Arabidopsis thaliana APS4 (ATP sulfurylase 4, chloroplastic)

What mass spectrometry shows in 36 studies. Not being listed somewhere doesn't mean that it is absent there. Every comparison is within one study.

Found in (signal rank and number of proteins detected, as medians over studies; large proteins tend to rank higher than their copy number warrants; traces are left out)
  root — no. 1300 of 6600 (5 studies, 630 to 2200)
  seedling (Arabidopsis thaliana with Actinacidiphila bryophytorum) — no. 1000 of 2400 (1 study)
  seedling (Arabidopsis thaliana with Actinacidiphila cocklensis) — no. 1000 of 2400 (1 study)
  cell suspension culture — no. 1700 of 4800 (1 study)
  seedling — no. 1800 of 4900 (12 studies, middle half 1100 to 2400)
  leaf epidermis (Arabidopsis thaliana with Fusarium graminearum) — no. 1600 of 3600 (1 study)
  shoot — no. 1900 of 5200 (4 studies, 1100 to 3000)
  leaf — no. 1400 of 2700 (2 studies, 1400 to 1500)
  cultured cells — no. 1800 of 3500 (3 studies, 500 to 2100)
  rosette — no. 2000 of 3800 (3 studies, 1600 to 3400)
  whole plant — no. 2600 of 4600 (5 studies, 400 to 7000)
  leaf epidermis — no. 2500 of 3700 (1 study)

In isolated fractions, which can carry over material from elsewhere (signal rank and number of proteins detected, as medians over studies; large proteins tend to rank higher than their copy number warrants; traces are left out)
  cultured cells, clathrin-coated vesicles — no. 610 of 3400 (1 study)
  cell suspension culture, soluble fraction — no. 890 of 6000 (1 study)

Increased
  lhy cca1 mutant vs wild type, both at 15 min twilight, in rosettes of Arabidopsis thaliana Col-0 plants grown in 12 h light/12 h dark: 1.5x (n=4)
  clpc1 mutant vs wild type, in seedlings of Arabidopsis thaliana Col-0: 2.1x (n=3)
  lincomycin vs untreated, in Col-0, in 6-day-old Arabidopsis thaliana Col-0 seedlings: 1.9x (n=3)
  lincomycin vs untreated, in gun1-102 mutant, in 6-day-old Arabidopsis thaliana gun1-102 mutant seedlings: 2.4x (n=3)
  var1-1 mutant vs wild type, under cold stress at 12 °C, in whole Arabidopsis thaliana plants: 2.5x (n=3)
  light-grown vs dark-grown, in Arabidopsis thaliana cell suspension cultures: 1.6x (n=4)

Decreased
  phosphate vs phosphate-starved, in Arabidopsis thaliana suspension cell cultures: 1.9x (n=4)
  heterozygous uS10c deletion vs wild type, in 3-day-old Arabidopsis thaliana seedlings: 2.2x (n=3)
  carbon starvation vs control with carbon, in Arabidopsis thaliana Col-0 plants: 2.1x (n=4)
  carbon starvation vs control with carbon, in atg5 knockout, in Arabidopsis thaliana plants: 1.6x (n=4)
  carbon starvation vs control with carbon, in atg7 knockout, in Arabidopsis thaliana plants: 2.8x (n=4)
  carbon starvation vs control with carbon, in atg8 nine-gene mutant, in Arabidopsis thaliana plants: 2.1x (n=4)

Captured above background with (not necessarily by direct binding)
  TurboID-ROP6 pull-down vs TurboID-YFP alone, both mock-treated, in streptavidin pull-downs from 7-day-old Arabidopsis thaliana seedlings expressing TurboID-Venus-ROP6 vs streptavidin pull-downs from 7-day-old Arabidopsis thaliana seedlings expressing TurboID-YFP: 9.7x (n=3)